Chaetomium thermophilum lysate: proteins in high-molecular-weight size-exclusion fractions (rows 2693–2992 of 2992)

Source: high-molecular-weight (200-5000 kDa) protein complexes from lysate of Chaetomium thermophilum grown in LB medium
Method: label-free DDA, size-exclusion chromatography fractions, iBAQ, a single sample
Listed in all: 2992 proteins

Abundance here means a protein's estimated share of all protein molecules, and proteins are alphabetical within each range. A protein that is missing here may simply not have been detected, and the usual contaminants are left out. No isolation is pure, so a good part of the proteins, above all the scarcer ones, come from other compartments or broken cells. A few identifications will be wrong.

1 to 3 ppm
ALA1 – Alanine--tRNA ligase [G0SF58]
CTHT_0000260 – Rab-GAP TBC domain-containing protein [G0RXS9]
CTHT_0002380 – alanine--glyoxylate transaminase [G0RZB6]
CTHT_0002410 – HECT-type E3 ubiquitin transferase [G0RZB8]
CTHT_0004190 – Histone deacetylase-like protein [G0RZU2]
CTHT_0004300 – polynucleotide adenylyltransferase [G0RZV1]
CTHT_0005930 – Mannosyl-oligosaccharide glucosidase [G0RY98]
CTHT_0006040 – XRCC4 coiled-coil domain-containing protein [G0RYA9]
CTHT_0006600 – ATP-dependent RNA helicase [G0RYG4]
CTHT_0007060 – Endodeoxyribonuclease-like protein [G0RYK9]
CTHT_0007880 – Alpha-1,2-galactosyltransferase-like protein [G0RZW6]
CTHT_0008280 – SPX domain-containing protein [G0S006]
CTHT_0012940 – RNA-directed RNA polymerase-like protein [G0S1A8]
CTHT_0013200 – Glutamyl-tRNA(Gln) amidotransferase subunit A, mitochondrial [G0S1D4]
CTHT_0014250 – non-specific serine/threonine protein kinase [G0S1N6]
CTHT_0014980 – Phosphotransferase [G0S1V6]
CTHT_0016130 – Uncharacterized protein [G0S264]
CTHT_0017250 – Phosphoketolase-like protein [G0S2H5]
CTHT_0017310 – Hpc2-related domain-containing protein [G0S2I1]
CTHT_0017610 – serine C-palmitoyltransferase [G0S2L1]
CTHT_0018080 – AB hydrolase-1 domain-containing protein [G0S2Q4]
CTHT_0018360 – Uncharacterized protein [G0S2S9]
CTHT_0018770 – WSC domain-containing protein [G0S2W9]
CTHT_0021090 – Putative chaperone protein [G0S3H8]
CTHT_0022100 – Mannose 6-phosphate receptor-like protein [G0S406]
CTHT_0023280 – Pumilio homology domain family member 3 [G0S4R7]
CTHT_0024130 – NAD-independent histone deacetylase-like protein [G0S5A6]
CTHT_0024390 – Putative transcriptional regulatory protein [G0S5D2]
CTHT_0025300 – Gfd2/YDR514C-like C-terminal domain-containing protein [G0S5X8]
CTHT_0027050 – DNA repair protein rad9 [G0S6V9]
CTHT_0028400 – Elongation of fatty acids protein [G0S7J8]
CTHT_0028510 – Signal peptidase subunit 3 [G0S7R1]
CTHT_0028660 – Putative GTP-binding protein [G0S7S6]
CTHT_0028820 – Putative nucleotide exchange factor [G0S7U2]
CTHT_0032530 – Dicer-like protein 1 [G0S577]
CTHT_0032990 – Protein ARV [G0S5H6]
CTHT_0035460 – 1,3-beta-glucanosyltransferase [G0S6S8]
CTHT_0035530 – Putative tRNA-binding protein [G0S6Y9]
CTHT_0036560 – PQ loop repeat protein [G0S7E4]
CTHT_0036750 – Vacuolar protein-sorting-associated protein 36 [G0S7L4]
CTHT_0038650 – Tafazzin [G0S8M8]
CTHT_0040600 – Putative mRNA splicing protein [G0SA10]
CTHT_0040990 – Srp40 C-terminal domain-containing protein [G0SA48]
CTHT_0041240 – Glycerol-3-phosphate O-acyltransferase-like protein [G0SA73]
CTHT_0041470 – Vacuolar calcium ion transporter [G0SA96]
CTHT_0043690 – Peroxisomal membrane protein PEX14 [G0S8W7]
CTHT_0043980 – Uncharacterized protein [G0S8Z4]
CTHT_0044530 – Methyltransferase domain-containing protein [G0S947]
CTHT_0044890 – Oxidoreductase-like domain-containing protein [G0S982]
CTHT_0045010 – VWFA domain-containing protein [G0S993]
CTHT_0046310 – Uncharacterized protein [G0S9L4]
CTHT_0046360 – Pseudouridine synthase RsuA/RluA-like domain-containing protein [G0S9L9]
CTHT_0048360 – SPIN90/Ldb17 leucine-rich domain-containing protein [G0SAZ7]
CTHT_0049050 – Putative ARF guanyl-nucleotide exchange factor [G0SB64]
CTHT_0049410 – Calcium ion binding protein [G0SB95]
CTHT_0050510 – Glc8 protein [G0SD23]
CTHT_0053480 – Uncharacterized protein [G0SDY8]
CTHT_0054150 – phosphoinositide 5-phosphatase [G0SBM9]
CTHT_0054590 – Putative retrograde regulation protein [G0SBS2]
CTHT_0054970 – Uncharacterized protein [G0SBV9]
CTHT_0056550 – Cep57 centrosome microtubule-binding domain-containing protein [G0SCA7]
CTHT_0057390 – Autophagy-related protein [G0SCI8]
CTHT_0057720 – Crh-like protein [G0SCM1]
CTHT_0057730 – DNA topoisomerase I [G0SCM2]
CTHT_0057910 – Alpha-1,6-mannosyltransferase-like protein [G0SCP0]
CTHT_0060120 – Uncharacterized protein [G0SEY3]
CTHT_0061840 – Uncharacterized protein [G0SFF3]
CTHT_0062080 – Putative nucleotide exchange factor [G0SE16]
CTHT_0062390 – Uncharacterized protein [G0SE46]
CTHT_0063480 – Uncharacterized protein [G0SEE7]
CTHT_0064130 – F-box domain-containing protein [G0SEL1]
CTHT_0064260 – RING-type domain-containing protein [G0SEM3]
CTHT_0065040 – Cysteine-type peptidase-like protein [G0SG50]
CTHT_0065330 – Uncharacterized protein [G0SG77]
CTHT_0065630 – Spindle pole body component [G0SGA5]
CTHT_0066010 – guanosine-diphosphatase [G0SGE3]
CTHT_0066070 – hydroxyacylglutathione hydrolase [G0SGE8]
CTHT_0066750 – Putative SAC3 family protein [G0SGL4]
CTHT_0067310 – Aminopeptidase [G0SGR7]
CTHT_0068990 – GST N-terminal domain-containing protein [G0SH75]
CTHT_0069430 – Peroxisomal membrane protein pex17-like protein [G0SHB5]
CTHT_0070160 – J domain-containing protein [G0SHI7]
CTHT_0070280 – Uncharacterized protein [G0SHJ9]
CTHT_0070380 – Uncharacterized protein [G0SHK7]
GLE1 – mRNA export factor GLE1 [G0S7F3]
MGM1 – Dynamin-like GTPase MGM1, mitochondrial [G0SGC7]
RPR8 – 25S rRNA (adenine-N(1))-methyltransferase [G0S8E7]

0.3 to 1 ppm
CTHT_0000820 – Major facilitator superfamily (MFS) profile domain-containing protein [G0RYW6]
CTHT_0001150 – Pyridoxamine 5'-phosphate oxidase-like protein [G0RYZ8]
CTHT_0001190 – Putative pre-mRNA splicing protein [G0RZ02]
CTHT_0001680 – Rab-GAP TBC domain-containing protein [G0RZ47]
CTHT_0001760 – 3-oxoacyl-acyl carrier protein reductase-like protein [G0RZ55]
CTHT_0001980 – Zn(2)-C6 fungal-type domain-containing protein [G0RZ76]
CTHT_0004940 – SPX domain-containing protein [G0RY04]
CTHT_0005090 – JmjC domain-containing protein [G0RY19]
CTHT_0005200 – Pentatricopeptide repeat domain-containing protein [G0RY30]
CTHT_0006660 – Vesicular-fusion protein SEC18 [G0RYH0]
CTHT_0006760 – Peptidase S54 rhomboid domain-containing protein [G0RYI0]
CTHT_0007100 – non-specific serine/threonine protein kinase [G0RYL3]
CTHT_0007260 – Mitochondrial carrier protein [G0RYM9]
CTHT_0007370 – Conidiophore development protein hymA [G0RYP0]
CTHT_0007890 – sphinganine-1-phosphate aldolase [G0RZW7]
CTHT_0008350 – 6-phosphofructo-2-kinase 1-like protein [G0S011]
CTHT_0008700 – Ornithine carbamoyltransferase, mitochondrial [G0S045]
CTHT_0009190 – Signal peptidase complex subunit 2 [G0S091]
CTHT_0009620 – Mitochondrial ATPase complex subunit ATP10 [G0S0D4]
CTHT_0009880 – Pre-mRNA-splicing factor ATP-dependent RNA helicase PRP16 [G0S0F9]
CTHT_0009950 – BHLH domain-containing protein [G0S0G6]
CTHT_0010520 – chitinase [G0S0M3]
CTHT_0011190 – Zn(2)-C6 fungal-type domain-containing protein [G0S0T7]
CTHT_0011200 – Peroxisomal membrane protein PEX16 [G0S0T8]
CTHT_0011300 – Endoplasmic reticulum junction formation protein lunapark [G0S0U8]
CTHT_0012090 – SANT SWI3, ADA2, N-coR and TFIIIB'' DNA-binding domain-containing protein [G0S124]
CTHT_0012240 – tRNA(Phe) 7-[(3-amino-3-carboxypropyl)-4-demethylwyosine(37)-N(4)]-methyltransferase [G0S139]
CTHT_0012530 – fumarate hydratase [G0S168]
CTHT_0012840 – DUF803 domain-containing protein [G0S199]
CTHT_0013810 – Uncharacterized protein [G0S1J4]
CTHT_0014730 – Putative RNA binding protein [G0S1T3]
CTHT_0015290 – Uncharacterized protein [G0S1Y4]
CTHT_0015480 – Chorismate synthase [G0S202]
CTHT_0016850 – Lethal giant larvae (Lgl)-like C-terminal domain-containing protein [G0S2D5]
CTHT_0017230 – Nucleolar protein 9 [G0S2H3]
CTHT_0017260 – Putative GTPase activating protein [G0S2H6]
CTHT_0017470 – Putative ADP-ribosylation factor-binding protein [G0S2J7]
CTHT_0017480 – Orc1-like AAA ATPase domain-containing protein [G0S2J8]
CTHT_0017950 – non-specific serine/threonine protein kinase [G0S2P3]
CTHT_0018230 – F-box domain-containing protein [G0S2R9]
CTHT_0018370 – Uncharacterized protein [G0S2T0]
CTHT_0018580 – Uncharacterized protein [G0S2V1]
CTHT_0020240 – Uncharacterized protein [G0S3A0]
CTHT_0020440 – Methyltransferase-like protein [G0S3B7]
CTHT_0020550 – Aminopeptidase [G0S3C8]
CTHT_0020560 – T-complex protein 11-like protein [G0S3C9]
CTHT_0021590 – Xylanolytic transcriptional activator regulatory domain-containing protein [G0S3K6]
CTHT_0022570 – NCT transcriptional regulatory complex subunit A [G0S4E9]
CTHT_0023070 – DUF1770 domain-containing protein [G0S4P6]
CTHT_0023080 – WHIM1 domain-containing protein [G0S4P7]
CTHT_0023200 – non-specific serine/threonine protein kinase [G0S4Q9]
CTHT_0023210 – Peroxisomal biogenesis factor 3-like protein [G0S4R0]
CTHT_0023960 – Uncharacterized protein [G0S537]
CTHT_0023980 – Vacuolar protein sorting-associated protein 45 [G0S539]
CTHT_0025700 – Store-operated calcium entry-associated regulatory factor [G0S618]
CTHT_0026720 – DNA ligase [G0S6M3]
CTHT_0026900 – Uncharacterized protein [G0S6U4]
CTHT_0027930 – t-SNARE affecting a late Golgi compartment protein 1 [G0S7F2]
CTHT_0029420 – Helicase-like protein [G0S854]
CTHT_0029460 – Phosphatidylinositol 4-kinase [G0S858]
CTHT_0029510 – Protein kinase domain-containing protein [G0S8D6]
CTHT_0029720 – Spindle pole body component [G0S8F7]
CTHT_0029760 – sterol 22-desaturase [G0S8G1]
CTHT_0029820 – Rab GTPase activator-like protein [G0S8G7]
CTHT_0030060 – chitin synthase [G0S3N8]
CTHT_0030410 – Uncharacterized protein [G0S3S0]
CTHT_0032540 – pyridoxal 5'-phosphate synthase [G0S578]
CTHT_0034030 – DUF1237 domain-containing protein [G0S635]
CTHT_0034260 – Nodulin-like domain-containing protein [G0S657]
CTHT_0034340 – acetyl-CoA C-acetyltransferase [G0S665]
CTHT_0034490 – Putative transcription factor [G0S6D1]
CTHT_0035790 – Transcription factor iiib-like protein [G0S714]
CTHT_0036140 – proline--tRNA ligase [G0S7A3]
CTHT_0036150 – Exonuclease V-like protein [G0S7A4]
CTHT_0036310 – Uncharacterized protein [G0S7C0]
CTHT_0036940 – Protein kinase domain-containing protein [G0S7N3]
CTHT_0037400 – AB hydrolase-1 domain-containing protein [G0S7Y1]
CTHT_0037660 – Uncharacterized protein [G0S806]
CTHT_0038760 – RecA family profile 1 domain-containing protein [G0S8N6]
CTHT_0039640 – SSCRP protein [G0S4C1]
CTHT_0039820 – Uncharacterized protein [G0S8P0]
CTHT_0039930 – arginine--tRNA ligase [G0S8Q1]
CTHT_0040060 – Protein kinase domain-containing protein [G0S8R4]
CTHT_0040750 – Formin GTPase-binding domain-containing protein [G0SA24]
CTHT_0041000 – adenosine deaminase [G0SA49]
CTHT_0041890 – Transporter-like protein [G0SAD5]
CTHT_0042810 – Seipin-like protein [G0SAM5]
CTHT_0042940 – Ribonuclease H2 subunit B [G0SAN8]
CTHT_0043830 – Coiled-coil domain-containing protein 174 [G0S8Y0]
CTHT_0044860 – NACHT domain-containing protein [G0S979]
CTHT_0044880 – Uncharacterized protein [G0S981]
CTHT_0045120 – SWR1-complex protein 4 [G0S9A4]
CTHT_0045220 – rRNA methyltransferase 2, mitochondrial [G0S9B4]
CTHT_0045270 – Fimbrin [G0S9B9]
CTHT_0048460 – Oxidation resistance protein 1 [G0SB07]
CTHT_0048890 – Transmembrane protein UsgS [G0SB49]
CTHT_0048940 – Uncharacterized protein [G0SB54]
CTHT_0050220 – Oxidoreductase-like protein [G0SBG8]
CTHT_0050640 – Uncharacterized protein [G0SD32]
CTHT_0050770 – Probable alpha/beta-glucosidase agdC [G0SD45]
CTHT_0050810 – PNPLA domain-containing protein [G0SD49]
CTHT_0050970 – CCZ1/INTU/HSP4 first Longin domain-containing protein [G0SD94]
CTHT_0052250 – Uncharacterized protein [G0SDL9]
CTHT_0052630 – S-(hydroxymethyl)glutathione dehydrogenase [G0SDQ6]
CTHT_0053010 – Putative L-cystine transporter protein [G0SDU3]
CTHT_0053880 – Protein phosphatase methylesterase 1 [G0SBK3]
CTHT_0053950 – RNA polymerase I-like protein [G0SBK9]
CTHT_0054030 – Serine/threonine protein kinase-like protein [G0SBL7]
CTHT_0054060 – alpha-1,2-Mannosidase [G0SBM0]
CTHT_0054200 – Calcium-transporting ATPase [G0SBN4]
CTHT_0054740 – Uncharacterized protein [G0SBT7]
CTHT_0055000 – MADS-box domain-containing protein [G0SBW2]
CTHT_0055030 – Vacuolar protein sorting-associated protein 8 central domain-containing protein [G0SBW5]
CTHT_0055290 – 3-hydroxy-3-methylglutaryl coenzyme A reductase [G0SBZ0]
CTHT_0056860 – Ubiquitin carboxyl-terminal hydrolase [G0SCD8]
CTHT_0056960 – DUF7514 domain-containing protein [G0SCE8]
CTHT_0057000 – Zn(2)-C6 fungal-type domain-containing protein [G0SCF2]
CTHT_0057220 – Arginine N-methyltransferase 2-like protein [G0SCH2]
CTHT_0057820 – RING-type E3 ubiquitin transferase [G0SCN1]
CTHT_0058100 – Kinesin-like protein KIP2 [G0SCQ9]
CTHT_0058200 – tRNA-dihydrouridine(47) synthase [NAD(P)(+)] [G0SCR9]
CTHT_0058230 – Multiple RNA-binding domain-containing protein 1 [G0SCS2]
CTHT_0058840 – Phospho-2-dehydro-3-deoxyheptonate aldolase [G0SCY7]
CTHT_0059380 – Uncharacterized protein [G0SER0]
CTHT_0059430 – DUF7892 domain-containing protein [G0SER4]
CTHT_0059720 – Putative WD repeat protein [G0SEU3]
CTHT_0059810 – Alpha-1,6-mannosyltransferase-like protein [G0SEV2]
CTHT_0060350 – NADH-cytochrome b5 reductase [G0SF05]
CTHT_0061430 – Putative amino acid transporter protein [G0SFB2]
CTHT_0061740 – Carboxypeptidase [G0SFE3]
CTHT_0062180 – Glutaminase-like protein [G0SE26]
CTHT_0062350 – Isocitrate lyase [G0SE42]
CTHT_0062790 – RAD52 homolog [G0SE80]
CTHT_0063020 – Endoplasmic reticulum-Golgi intermediate compartment protein [G0SEA1]
CTHT_0063770 – Sphingolipid delta(4)-desaturase [G0SEH5]
CTHT_0063780 – Arrestin-like N-terminal domain-containing protein [G0SEH6]
CTHT_0064740 – Putative sulfate transporter protein [G0SG21]
CTHT_0065200 – GH18 domain-containing protein [G0SG65]
CTHT_0065230 – UBA domain-containing protein [G0SG67]
CTHT_0066240 – N-terminal acetyltransferase-like protein [G0SGG4]
CTHT_0066450 – Rhomboid-type serine protease [G0SGI5]
CTHT_0066670 – Queuine tRNA-ribosyltransferase-like protein [G0SGK6]
CTHT_0067170 – BAH domain-containing protein [G0SGQ3]
CTHT_0067270 – F-box domain-containing protein [G0SGR3]
CTHT_0067290 – Uncharacterized protein [G0SGR5]
CTHT_0067370 – Vacuolar fusion protein MON1 [G0SGS3]
CTHT_0068130 – Protein SSH4 [G0SGZ7]
CTHT_0068250 – Peptide hydrolase [G0SH07]
CTHT_0068460 – Uncharacterized protein [G0SH27]
CTHT_0068930 – Phosphatase-like protein [G0SH70]
CTHT_0069190 – ATP-dependent RNA helicase-like protein [G0SH95]
CTHT_0069980 – Glutathione S-transferase-like protein [G0SHG9]
CTHT_0070050 – DUF1941 family protein [G0SHH6]
CTHT_0070750 – triacylglycerol lipase [G0SFG7]
CTHT_0070770 – Probable enoyl-CoA hydratase, mitochondrial [G0SFG9]
CTHT_0071480 – Vacuolar import and degradation protein 21 [G0SFN4]
CTHT_0072120 – Arrestin C-terminal-like domain-containing protein [G0SFU0]
CTHT_0073740 – C2H2-type domain-containing protein [G0SHX8]
CTHT_0073770 – Kinesin motor domain-containing protein [G0SHY0]
CTHT_0074050 – Uncharacterized protein [G0SI07]
GET1 – Protein GET1 [G0S1H2]
NBS1 – DNA repair and telomere maintenance protein NBS1 [G0SAV1]

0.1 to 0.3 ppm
CTHT_0000600 – Aspartate aminotransferase [G0RYU4]
CTHT_0001280 – Alkaline phosphatase [G0RZ10]
CTHT_0001780 – [histone H3]-trimethyl-L-lysine(9) demethylase [G0RZ57]
CTHT_0002140 – Uncharacterized protein [G0RZ92]
CTHT_0004020 – Helicase-like protein [G0RZS5]
CTHT_0007350 – Isoleucine--tRNA ligase, cytoplasmic [G0RYN8]
CTHT_0008270 – Glutamate synthase [NADH] [G0S005]
CTHT_0009590 – Dipeptidyl peptidase 3 [G0S0D1]
CTHT_0011450 – sn-1-specific diacylglycerol lipase [G0S0W2]
CTHT_0011540 – Dolichyl-phosphate-mannose--protein mannosyltransferase [G0S0X1]
CTHT_0011720 – Protein kinase domain-containing protein [G0S0Y9]
CTHT_0014170 – Uncharacterized protein [G0S1M8]
CTHT_0014310 – Transcription factor regA-like protein [G0S1P2]
CTHT_0016420 – 2,3-bisphosphoglycerate-independent phosphoglycerate mutase [G0S293]
CTHT_0016680 – glutaryl-CoA dehydrogenase (ETF) [G0S2B8]
CTHT_0025000 – Putative mitochondrial fusion protein [G0S5P5]
CTHT_0025490 – protein-tyrosine-phosphatase [G0S5Z7]
CTHT_0026350 – DUF803 domain membrane protein [G0S6I6]
CTHT_0026570 – Putative vacuolar-protein sorting-associated protein [G0S6K8]
CTHT_0027200 – Sodium/hydrogen exchanger [G0S6X4]
CTHT_0030240 – 3-isopropylmalate dehydratase [G0S3Q4]
CTHT_0032040 – Zn(2)-C6 fungal-type domain-containing protein [G0S4X8]
CTHT_0032650 – Putative transcription factor kapC [G0S588]
CTHT_0033410 – MATE efflux family protein [G0S5S1]
CTHT_0033450 – Uncharacterized protein [G0S5S5]
CTHT_0034350 – PCI domain-containing protein [G0S666]
CTHT_0034460 – Carbamoyl phosphate synthase arginine-specific small chain [G0S6C8]
CTHT_0037700 – Putative chromosome transmission fidelity protein [G0S863]
CTHT_0038050 – Queuine tRNA-ribosyltransferase catalytic subunit 1 [G0S897]
CTHT_0038640 – Folic acid synthesis protein FOL1 [G0S8M7]
CTHT_0039120 – Alpha-1,4 glucan phosphorylase [G0S3W5]
CTHT_0039270 – J domain-containing protein [G0S3Y0]
CTHT_0044110 – non-specific serine/threonine protein kinase [G0S907]
CTHT_0046290 – RING-type domain-containing protein [G0S9L2]
CTHT_0050690 – Zn(2)-C6 fungal-type domain-containing protein [G0SD37]
CTHT_0051030 – Pentatricopeptide repeat domain-containing protein [G0SDA0]
CTHT_0058690 – Putative peroxisome assembly protein [G0SCX3]
CTHT_0061520 – Uncharacterized protein [G0SFC1]
CTHT_0061650 – GTPase-activating protein GYP7 [G0SFD4]
CTHT_0061900 – SH3 domain-containing protein [G0SFF9]
CTHT_0066480 – 75k gamma secalin [G0SGI8]
CTHT_0070880 – Synaptobrevin [G0SFH8]
CTHT_0073820 – MICOS complex subunit MIC60 [G0SHY5]

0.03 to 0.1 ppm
CTHT_0015890 – Kinetochore protein [G0S240]
CTHT_0022080 – Beta-glucosidase cel3A [G0S404]
CTHT_0027260 – Putative heavy metal protein [G0S6Y0]
CTHT_0036060 – Uncharacterized protein [G0S795]
CTHT_0040190 – F-box domain-containing protein [G0S8S7]
CTHT_0052660 – DUF676 domain-containing protein [G0SDQ9]
PSD1 – Phosphatidylserine decarboxylase proenzyme 1, mitochondrial [G0SGZ1]

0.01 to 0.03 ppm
CTHT_0070810 – Peptidyl-prolyl cis-trans isomerase-like 2 [G0SFH2]